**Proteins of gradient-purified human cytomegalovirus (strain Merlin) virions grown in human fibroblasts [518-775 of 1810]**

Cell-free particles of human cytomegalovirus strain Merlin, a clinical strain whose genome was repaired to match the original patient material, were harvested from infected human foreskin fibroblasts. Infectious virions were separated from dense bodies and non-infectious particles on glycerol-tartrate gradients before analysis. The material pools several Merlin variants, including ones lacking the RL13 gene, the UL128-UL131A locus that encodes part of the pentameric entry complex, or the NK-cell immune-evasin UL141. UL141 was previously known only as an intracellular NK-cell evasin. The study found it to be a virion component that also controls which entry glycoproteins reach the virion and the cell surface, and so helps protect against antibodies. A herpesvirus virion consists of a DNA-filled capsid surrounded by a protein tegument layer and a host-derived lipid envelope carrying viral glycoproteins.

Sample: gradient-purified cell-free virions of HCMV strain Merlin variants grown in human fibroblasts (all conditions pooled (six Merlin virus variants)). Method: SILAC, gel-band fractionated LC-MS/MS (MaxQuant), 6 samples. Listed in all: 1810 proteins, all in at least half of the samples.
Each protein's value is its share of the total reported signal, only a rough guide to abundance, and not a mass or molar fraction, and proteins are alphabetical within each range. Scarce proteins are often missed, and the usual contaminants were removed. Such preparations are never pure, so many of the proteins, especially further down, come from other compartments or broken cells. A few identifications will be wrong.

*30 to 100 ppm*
gene	name	matched species	usual location
ACAA1	3-ketoacyl-CoA thiolase, peroxisomal	Homo sapiens	peroxisome
ACAT1	Acetyl-CoA acetyltransferase, mitochondrial	Homo sapiens	mitochondrion
ACOT7	Cytosolic acyl coenzyme A thioester hydrolase	Homo sapiens	cytoplasm and cytosol
AGRN	Agrin	Homo sapiens	secreted and extracellular space
ALDH9A1	4-trimethylaminobutyraldehyde dehydrogenase	Homo sapiens	cytoplasm and cytosol
ALDOC	Fructose-bisphosphate aldolase C	Homo sapiens	
AP1B1	AP-1 complex subunit beta-1	Homo sapiens	Golgi and cytoplasmic vesicle
AP1G1	AP-1 complex subunit gamma-1	Homo sapiens	Golgi and cytoplasmic vesicle
AP2M1	AP-2 complex subunit mu	Homo sapiens	cell membrane and membrane
APRT	Adenine phosphoribosyltransferase	Homo sapiens	cytoplasm
ARHGAP1	Rho GTPase-activating protein 1	Homo sapiens	cytoplasm
ARPC3	Actin-related protein 2/3 complex subunit 3	Homo sapiens	cytoplasm and cytoskeleton
ATL3	Atlastin-3	Homo sapiens	endoplasmic reticulum
ATP2B1	Plasma membrane calcium-transporting ATPase 1	Homo sapiens	cell membrane and basolateral cell membrane
ATP5F1C	ATP synthase F(1) complex subunit gamma, mitochondrial	Homo sapiens	mitochondrion
ATP5PB	ATP synthase peripheral stalk subunit b, mitochondrial	Homo sapiens	mitochondrion
ATP5PD	ATP synthase peripheral stalk subunit d, mitochondrial	Homo sapiens	mitochondrion
ATP6V0A1	V-type proton ATPase 116 kDa subunit a 1	Homo sapiens	cytoplasmic vesicle and clathrin-coated vesicle membrane
ATP6V1A	V-type proton ATPase catalytic subunit A	Homo sapiens	cytoplasm and cytosol
ATP6V1B2/ATP6V1B1	V-type proton ATPase subunit B, brain isoform	Homo sapiens	apical cell membrane and melanosome
BAG2	BAG family molecular chaperone regulator 2	Homo sapiens	
BASP1	Brain acid soluble protein 1	Homo sapiens	cell membrane and cell projection
CACYBP	Calcyclin-binding protein	Homo sapiens	nucleus and cytoplasm
CALD1	Caldesmon	Homo sapiens	cytoplasm and cytoskeleton
CAPN2	Calpain-2 catalytic subunit	Homo sapiens	cytoplasm and cell membrane
CAPZA2	F-actin-capping protein subunit alpha-2	Homo sapiens	
CAT	Catalase	Homo sapiens	peroxisome
CD151	CD151 antigen	Homo sapiens	cell membrane
CDC23	Cell division cycle protein 23 homolog	Homo sapiens	
CKB	Creatine kinase B-type	Homo sapiens	cytoplasm and cytosol
CNN2	Calponin-2	Homo sapiens	
COL12A1	Collagen alpha-1(XII) chain	Homo sapiens	secreted and extracellular space
COL1A1	Collagen alpha-1(I) chain	Homo sapiens	secreted and extracellular space
COL1A2	Collagen alpha-2(I) chain	Homo sapiens	secreted and extracellular space
COLGALT1	Procollagen galactosyltransferase 1	Homo sapiens	endoplasmic reticulum
COX4I1	Cytochrome c oxidase subunit 4 isoform 1, mitochondrial	Homo sapiens	mitochondrion
CPD	Carboxypeptidase D	Homo sapiens	cell membrane
CPNE1	Copine-1	Homo sapiens	nucleus and cytoplasm
CPNE3	Copine-3	Homo sapiens	nucleus and cytoplasm
CSRP1	Cysteine and glycine-rich protein 1	Homo sapiens	nucleus
CSTB	Cystatin-B	Homo sapiens	cytoplasm and nucleus
CTNND1	Catenin delta-1	Homo sapiens	cell junction and adherens junction
CTPS1	CTP synthase 1	Homo sapiens	cytoplasm and cytosol
CTSB	Cathepsin B	Homo sapiens	lysosome and melanosome
DCTN2	Dynactin subunit 2	Homo sapiens	cytoplasm and cytoskeleton
DDX17	Probable ATP-dependent RNA helicase DDX17	Homo sapiens	nucleus and nucleolus
DDX39A	ATP-dependent RNA helicase DDX39A	Homo sapiens	nucleus and cytoplasm
DDX6	Probable ATP-dependent RNA helicase DDX6	Homo sapiens	cytoplasm and p-body
DECR1	2,4-dienoyl-CoA reductase [(3E)-enoyl-CoA-producing], mitochondrial	Homo sapiens	mitochondrion
DERL1	Derlin-1	Homo sapiens	endoplasmic reticulum
DLD	Dihydrolipoyl dehydrogenase, mitochondrial	Homo sapiens	mitochondrion and nucleus
DLST	Dihydrolipoyllysine-residue succinyltransferase component of 2-oxoglutarate dehydrogenase complex, mitochondrial	Homo sapiens	mitochondrion and nucleus
DNAJA2	DnaJ homolog subfamily A member 2	Homo sapiens	membrane
DNAJC3	DnaJ homolog subfamily C member 3	Homo sapiens	endoplasmic reticulum
DNM2	Dynamin-2	Homo sapiens	cytoplasm and cytoskeleton
DPP4	Dipeptidyl peptidase 4	Homo sapiens	secreted and cell membrane
DYNC1LI1	Cytoplasmic dynein 1 light intermediate chain 1	Homo sapiens	cytoplasm and chromosome
ECHS1	Enoyl-CoA hydratase, mitochondrial	Homo sapiens	mitochondrion
EEA1	Early endosome antigen 1	Homo sapiens	cytoplasm and early endosome membrane
EFR3B	Protein EFR3 homolog B	Homo sapiens	cell membrane and cytoplasm
EIF2S1	Eukaryotic translation initiation factor 2 subunit 1	Homo sapiens	cytoplasm and stress granule
EIF2S2	Eukaryotic translation initiation factor 2 subunit 2	Homo sapiens	cytoplasm and cytosol
EIF3B	Eukaryotic translation initiation factor 3 subunit B	Homo sapiens	cytoplasm and stress granule
EIF3D	Eukaryotic translation initiation factor 3 subunit D	Homo sapiens	cytoplasm
EIF3F	Eukaryotic translation initiation factor 3 subunit F	Homo sapiens	cytoplasm
EIF3M	Eukaryotic translation initiation factor 3 subunit M	Homo sapiens	cytoplasm
EIF4G1	Eukaryotic translation initiation factor 4 gamma 1	Homo sapiens	cytoplasm and nucleus
EIF4G2	Eukaryotic translation initiation factor 4 gamma 2	Homo sapiens	
EMC1	ER membrane protein complex subunit 1	Homo sapiens	endoplasmic reticulum
EPHX1	Epoxide hydrolase 1	Homo sapiens	microsome membrane and endoplasmic reticulum
ERGIC1	Endoplasmic reticulum-Golgi intermediate compartment protein 1	Homo sapiens	endoplasmic reticulum and Golgi
ERP44	Endoplasmic reticulum resident protein 44	Homo sapiens	endoplasmic reticulum
ETFB	Electron transfer flavoprotein subunit beta	Homo sapiens	mitochondrion
FKBP10	Peptidyl-prolyl cis-trans isomerase FKBP10	Homo sapiens	endoplasmic reticulum
FKBP4	Peptidyl-prolyl cis-trans isomerase FKBP4	Homo sapiens	cytoplasm and cytosol
GALK1	Galactokinase	Homo sapiens	
GART	Trifunctional purine biosynthetic protein adenosine-3	Homo sapiens	
GNAS	Guanine nucleotide-binding protein G(s) subunit alpha isoforms short	Homo sapiens	cell membrane
GNB2	Guanine nucleotide-binding protein G(I)/G(S)/G(T) subunit beta-2	Homo sapiens	cytoplasm and perinuclear region
GOLT1B	Vesicle transport protein GOT1B	Homo sapiens	Golgi
GOT2	Aspartate aminotransferase, mitochondrial	Homo sapiens	mitochondrion and cell membrane
GSTK1	Glutathione S-transferase kappa 1	Homo sapiens	peroxisome
GSTO1	Glutathione S-transferase omega-1	Homo sapiens	cytoplasm and cytosol
HACD3	Very-long-chain (3R)-3-hydroxyacyl-CoA dehydratase 3	Homo sapiens	endoplasmic reticulum
HK1	Hexokinase-1	Homo sapiens	mitochondrion and cytoplasm
HNRNPC/HNRNPCL1/HNRNPCL2	Heterogeneous nuclear ribonucleoproteins C1/C2	Homo sapiens	nucleus
HNRNPM	Heterogeneous nuclear ribonucleoprotein M	Homo sapiens	nucleus and nucleolus
HSD17B10	3-hydroxyacyl-CoA dehydrogenase type-2	Homo sapiens	mitochondrion
HSD17B12	Very-long-chain 3-oxoacyl-CoA reductase	Homo sapiens	endoplasmic reticulum
HSP90AB2P	Putative heat shock protein HSP 90-beta 2	Homo sapiens	cytoplasm
HSPE1	10 kDa heat shock protein, mitochondrial	Homo sapiens	mitochondrion
IDH2	Isocitrate dehydrogenase [NADP], mitochondrial	Homo sapiens	mitochondrion
IGF2BP1	Insulin-like growth factor 2 mRNA-binding protein 1	Homo sapiens	nucleus and cytoplasm
IKBIP	Inhibitor of nuclear factor kappa-B kinase-interacting protein	Homo sapiens	endoplasmic reticulum
IPO5	Importin-5	Homo sapiens	cytoplasm and nucleus
ITGA1	Integrin alpha-1	Homo sapiens	membrane
ITGA5	Integrin alpha-5	Homo sapiens	cell membrane and cell junction
LAMC1	Laminin subunit gamma-1	Homo sapiens	secreted and extracellular space
LAP3	Cytosol aminopeptidase	Homo sapiens	cytoplasm
LMAN1	Protein ERGIC-53	Homo sapiens	endoplasmic reticulum and Golgi
LMAN2	Vesicular integral-membrane protein VIP36	Homo sapiens	endoplasmic reticulum and Golgi
LONP1	Lon protease homolog, mitochondrial	Homo sapiens	mitochondrion
LRP1	Prolow-density lipoprotein receptor-related protein 1	Homo sapiens	cell membrane and membrane
MAGT1	Dolichyl-diphosphooligosaccharide--protein glycosyltransferase subunit MAGT1	Homo sapiens	cell membrane and endoplasmic reticulum
MCAM	Cell surface glycoprotein MUC18	Homo sapiens	membrane
MGST1	Microsomal glutathione S-transferase 1	Homo sapiens	endoplasmic reticulum and mitochondrion
MLEC	Malectin	Homo sapiens	endoplasmic reticulum
MME	Neprilysin	Homo sapiens	cell membrane
MT-CO2	Cytochrome c oxidase subunit 2	Homo sapiens	mitochondrion
MTCH2	Mitochondrial carrier homolog 2	Homo sapiens	mitochondrion
MYH14	Myosin-14	Homo sapiens	
MYO6	Unconventional myosin-VI	Homo sapiens	Golgi and nucleus
NACA	Nascent polypeptide-associated complex subunit alpha, muscle-specific form	Homo sapiens	cytoplasm and nucleus
NAGK	N-acetyl-D-glucosamine kinase	Homo sapiens	
NANS	N-acetylneuraminate-9-phosphate synthase	Homo sapiens	
NAP1L1	Nucleosome assembly protein 1-like 1	Homo sapiens	nucleus and melanosome
NARS1	Asparagine--tRNA ligase, cytoplasmic	Homo sapiens	cytoplasm
NCLN	BOS complex subunit NCLN	Homo sapiens	endoplasmic reticulum
NPC1	NPC intracellular cholesterol transporter 1	Homo sapiens	late endosome membrane and lysosome
NPEPPS	Puromycin-sensitive aminopeptidase	Homo sapiens	cytoplasm and cytosol
NPM1	Nucleophosmin	Homo sapiens	nucleus and nucleolus
NRP1	Neuropilin-1	Homo sapiens	secreted and mitochondrion
NSDHL	Sterol-4-alpha-carboxylate 3-dehydrogenase, decarboxylating	Homo sapiens	endoplasmic reticulum and lipid droplet
OGT	UDP-N-acetylglucosamine--peptide N-acetylglucosaminyltransferase 110 kDa subunit	Homo sapiens	nucleus and cytoplasm
PA2G4	Proliferation-associated protein 2G4	Homo sapiens	cytoplasm and nucleus
PAFAH1B1	Platelet-activating factor acetylhydrolase IB subunit beta	Homo sapiens	cytoplasm and cytoskeleton
PAICS	Bifunctional phosphoribosylaminoimidazole carboxylase/phosphoribosylaminoimidazole succinocarboxamide synthetase	Homo sapiens	
PEBP1	Phosphatidylethanolamine-binding protein 1	Homo sapiens	cytoplasm
PFKL	ATP-dependent 6-phosphofructokinase, liver type	Homo sapiens	cytoplasm
PGRMC1	Membrane-associated progesterone receptor component 1	Homo sapiens	microsome membrane and smooth endoplasmic reticulum membrane
POR	NADPH--cytochrome P450 reductase	Homo sapiens	endoplasmic reticulum
PPP1CC	Serine/threonine-protein phosphatase PP1-gamma catalytic subunit	Homo sapiens	cytoplasm and nucleus
PPP2R2A	Serine/threonine-protein phosphatase 2A 55 kDa regulatory subunit B alpha isoform	Homo sapiens	
PRDX5	Peroxiredoxin-5, mitochondrial	Homo sapiens	mitochondrion and cytoplasm
PRKDC	DNA-dependent protein kinase catalytic subunit	Homo sapiens	nucleus and nucleolus
PRMT1	Protein arginine N-methyltransferase 1	Homo sapiens	nucleus and nucleoplasm
PSMA6	Proteasome subunit alpha type-6	Homo sapiens	cytoplasm and nucleus
PSMA7	Proteasome subunit alpha type-7	Homo sapiens	cytoplasm and nucleus
PSMC3	26S proteasome regulatory subunit 6A	Homo sapiens	cytoplasm and nucleus
PSMC4	26S proteasome regulatory subunit 6B	Homo sapiens	cytoplasm and nucleus
PSMC5	26S proteasome regulatory subunit 8	Homo sapiens	cytoplasm and nucleus
PSMD7	26S proteasome non-ATPase regulatory subunit 7	Homo sapiens	
PYGB	Glycogen phosphorylase, brain form	Homo sapiens	
RAB21	Ras-related protein Rab-21	Homo sapiens	endoplasmic reticulum and Golgi
RAB32	Ras-related protein Rab-32	Homo sapiens	mitochondrion and cytoplasmic vesicle
RAB5B	Ras-related protein Rab-5B	Homo sapiens	cell membrane and early endosome membrane
RALA	Ras-related protein Ral-A	Homo sapiens	cell membrane and cleavage furrow
RCN1	Reticulocalbin-1	Homo sapiens	endoplasmic reticulum
RL11	Membrane glycoprotein RL11	Human cytomegalovirus	host membrane
RPL26/RPL26L1	Large ribosomal subunit protein uL24	Homo sapiens	cytoplasm
RPL35A	Large ribosomal subunit protein eL33	Homo sapiens	cytoplasm
RPL36	Large ribosomal subunit protein eL36	Homo sapiens	cytoplasm and cytosol
RPL9	Large ribosomal subunit protein uL6	Homo sapiens	cytoplasm
RPLP1	Large ribosomal subunit protein P1	Homo sapiens	
RPS10/RPS10P5	Small ribosomal subunit protein eS10	Homo sapiens	cytoplasm and nucleus
RPS24	Small ribosomal subunit protein eS24	Homo sapiens	cytoplasm and nucleus
SFXN1	Sideroflexin-1	Homo sapiens	mitochondrion
SLC2A1	Solute carrier family 2, facilitated glucose transporter member 1	Homo sapiens	cell membrane and melanosome
SNX18	Sorting nexin-18	Homo sapiens	endomembrane system and endosome membrane
SNX9	Sorting nexin-9	Homo sapiens	cytoplasmic vesicle membrane and cell membrane
SQOR	Sulfide:quinone oxidoreductase, mitochondrial	Homo sapiens	mitochondrion
SRPRB	Signal recognition particle receptor subunit beta	Homo sapiens	endoplasmic reticulum
SSR1	Translocon-associated protein subunit alpha	Homo sapiens	endoplasmic reticulum
ST13/ST13P5/ST13P4	Hsc70-interacting protein	Homo sapiens	cytoplasm
STIP1	Stress-induced-phosphoprotein 1	Homo sapiens	cytoplasm and nucleus
STRAP	Serine-threonine kinase receptor-associated protein	Homo sapiens	cytoplasm and nucleus
TALDO1	Transaldolase	Homo sapiens	nucleus and cytoplasm
TGFBI	Transforming growth factor-beta-induced protein ig-h3	Homo sapiens	secreted and extracellular space
THY1	Thy-1 membrane glycoprotein	Homo sapiens	cell membrane
TMX1	Thioredoxin-related transmembrane protein 1	Homo sapiens	endoplasmic reticulum and mitochondrion
TNPO3	Transportin-3	Homo sapiens	nucleus and cytoplasm
TPP2	Tripeptidyl-peptidase 2	Homo sapiens	cytoplasm and nucleus
TUBB2A	Tubulin beta-2A chain	Homo sapiens	cytoplasm and cytoskeleton
TUBB8	Tubulin beta-8 chain	Homo sapiens	cytoplasm and cytoskeleton
TXN	Thioredoxin	Homo sapiens	nucleus and cytoplasm
UGP2	UTP--glucose-1-phosphate uridylyltransferase	Homo sapiens	cytoplasm
UL114	Uracil-DNA glycosylase	Human cytomegalovirus	host nucleus
UL147	Putative viral CXC chemokine 2	Human cytomegalovirus	
UL148D	Protein UL148D	Human cytomegalovirus	host membrane
UL36	Viral inhibitor of caspase-8-induced apoptosis	Human cytomegalovirus	
UL96	Protein UL96	Human cytomegalovirus	virion
US12	Uncharacterized protein US12	Human cytomegalovirus	host membrane
US14	Membrane protein US14	Human cytomegalovirus	host membrane
US28	Envelope protein US28	Human cytomegalovirus	host cell membrane
VDAC3	Non-selective voltage-gated ion channel VDAC3	Homo sapiens	mitochondrion and membrane
VPS29	Vacuolar protein sorting-associated protein 29	Homo sapiens	cytoplasm and membrane
WARS1	Tryptophan--tRNA ligase, cytoplasmic	Homo sapiens	cytoplasm
YARS1	Tyrosine--tRNA ligase, cytoplasmic	Homo sapiens	cytoplasm and nucleus
ZYX	Zyxin	Homo sapiens	cytoplasm and cytoskeleton

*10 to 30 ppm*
gene	protein	organism	usual location
ACACA	Acetyl-CoA carboxylase 1	Homo sapiens	cytoplasm and cytosol
ACO1	Cytoplasmic aconitate hydratase	Homo sapiens	cytoplasm and cytosol
ADH5	Alcohol dehydrogenase class-3	Homo sapiens	cytoplasm
AGPS	Alkyldihydroxyacetonephosphate synthase, peroxisomal	Homo sapiens	peroxisome
AIMP2	Aminoacyl tRNA synthase complex-interacting multifunctional protein 2	Homo sapiens	cytoplasm and cytosol
AKR1B1	Aldo-keto reductase family 1 member B1	Homo sapiens	cytoplasm
ATP5F1D	ATP synthase F(1) complex subunit delta, mitochondrial	Homo sapiens	mitochondrion
ATP5MG	ATP synthase F(0) complex subunit g, mitochondrial	Homo sapiens	mitochondrion
BLVRB	Flavin reductase (NADPH)	Homo sapiens	cytoplasm
BZW1	eIF5-mimic protein 2	Homo sapiens	
C1QBP	Complement component 1 Q subcomponent-binding protein, mitochondrial	Homo sapiens	mitochondrion and nucleus
CC2D1A	Coiled-coil and C2 domain-containing protein 1A	Homo sapiens	cytoplasm and nucleus
CLPTM1	Putative lipid scramblase CLPTM1	Homo sapiens	membrane
CPT1A	Carnitine O-palmitoyltransferase 1, liver isoform	Homo sapiens	mitochondrion
CTNNA1	Catenin alpha-1	Homo sapiens	cytoplasm and cytoskeleton
CTSD	Cathepsin D	Homo sapiens	lysosome and melanosome
CYBRD1	Plasma membrane ascorbate-dependent reductase CYBRD1	Homo sapiens	cell membrane and apical cell membrane
DCAF7	DDB1- and CUL4-associated factor 7	Homo sapiens	cytoplasm and nucleus
DDB1	DNA damage-binding protein 1	Homo sapiens	cytoplasm and nucleus
DDX1	ATP-dependent RNA helicase DDX1	Homo sapiens	nucleus and cytoplasm
DSCAM	Cell adhesion molecule DSCAM	Homo sapiens	secreted and cell membrane
ELAVL1	ELAV-like protein 1	Homo sapiens	cytoplasm and nucleus
EMC2	ER membrane protein complex subunit 2	Homo sapiens	endoplasmic reticulum
ESD	S-formylglutathione hydrolase	Homo sapiens	cytoplasm and cytoplasmic vesicle
FARSB	Phenylalanine--tRNA ligase beta subunit	Homo sapiens	cytoplasm
FXR1	RNA-binding protein FXR1	Homo sapiens	cytoplasm and cytoplasmic ribonucleoprotein granule
HEATR1	HEAT repeat-containing protein 1	Homo sapiens	nucleus and nucleolus
HEBP1	Heme-binding protein 1	Homo sapiens	cytoplasm
HINT1	Adenosine 5'-monophosphoramidase HINT1	Homo sapiens	cytoplasm and nucleus
HNRNPA3	Heterogeneous nuclear ribonucleoprotein A3	Homo sapiens	nucleus
HUWE1	E3 ubiquitin-protein ligase HUWE1	Homo sapiens	cytoplasm and nucleus
IDH3A	Isocitrate dehydrogenase [NAD] subunit alpha, mitochondrial	Homo sapiens	mitochondrion
IMMT	MICOS complex subunit MIC60	Homo sapiens	mitochondrion
IMPDH2	Inosine-5'-monophosphate dehydrogenase 2	Homo sapiens	cytoplasm and nucleus
M6PR	Cation-dependent mannose-6-phosphate receptor	Homo sapiens	lysosome
MAP1B	Microtubule-associated protein 1B	Homo sapiens	cytoplasm and cytoskeleton
MAP2K1	Dual specificity mitogen-activated protein kinase kinase 1	Homo sapiens	cytoplasm and cytoskeleton
MAP4	Microtubule-associated protein 4	Homo sapiens	cytoplasm and cytoskeleton
MOGS	Mannosyl-oligosaccharide glucosidase	Homo sapiens	endoplasmic reticulum
P4HA1	Prolyl 4-hydroxylase subunit alpha-1	Homo sapiens	endoplasmic reticulum
PGRMC2	Membrane-associated progesterone receptor component 2	Homo sapiens	membrane and nucleus
PI4K2A	Phosphatidylinositol 4-kinase type 2-alpha	Homo sapiens	Golgi and membrane raft
PRMT5	Protein arginine N-methyltransferase 5	Homo sapiens	cytoplasm and nucleus
PYCR1	Pyrroline-5-carboxylate reductase 1, mitochondrial	Homo sapiens	mitochondrion
QARS1	Glutamine--tRNA ligase	Homo sapiens	cytoplasm and cytosol
RAB23	Ras-related protein Rab-23	Homo sapiens	cell membrane and cytoplasm
RAB5A	Ras-related protein Rab-5A	Homo sapiens	cell membrane and early endosome membrane
RHEB	GTP-binding protein Rheb	Homo sapiens	endomembrane system and lysosome
RPL29	Large ribosomal subunit protein eL29	Homo sapiens	cytoplasm
RPL34	Large ribosomal subunit protein eL34	Homo sapiens	cytoplasm and cytosol
S100A10	Protein S100-A10	Homo sapiens	
SCAMP2	Secretory carrier-associated membrane protein 2	Homo sapiens	Golgi and recycling endosome membrane
SCAMP4	Secretory carrier-associated membrane protein 4	Homo sapiens	membrane
SEC24C	Protein transport protein Sec24C	Homo sapiens	cytoplasmic vesicle and copii-coated vesicle membrane
SF3B3	Splicing factor 3B subunit 3	Homo sapiens	nucleus
SPCS2	Signal peptidase complex subunit 2	Homo sapiens	endoplasmic reticulum
SPCS3	Signal peptidase complex subunit 3	Homo sapiens	endoplasmic reticulum
SRSF3	Serine/arginine-rich splicing factor 3	Homo sapiens	nucleus and cytoplasm
STOML2	Stomatin-like protein 2, mitochondrial	Homo sapiens	cell membrane and mitochondrion
TM9SF2	Transmembrane 9 superfamily member 2	Homo sapiens	endosome membrane and Golgi
TMED7	Transmembrane emp24 domain-containing protein 7	Homo sapiens	endoplasmic reticulum and Golgi
TMEM109	Voltage-gated monoatomic cation channel TMEM109	Homo sapiens	nucleus and endoplasmic reticulum
TMEM33	Transmembrane protein 33	Homo sapiens	endoplasmic reticulum and melanosome
TRM1	Tripartite terminase subunit 1	Human cytomegalovirus	host nucleus
UBE2N	Ubiquitin-conjugating enzyme E2 N	Homo sapiens	nucleus and cytoplasm
VASP	Vasodilator-stimulated phosphoprotein	Homo sapiens	cytoplasm and cytoskeleton
VPS4B	Vacuolar protein sorting-associated protein 4B	Homo sapiens	late endosome membrane
XPO1	Exportin-1	Homo sapiens	cytoplasm and nucleus
XRCC6	X-ray repair cross-complementing protein 6	Homo sapiens	nucleus and chromosome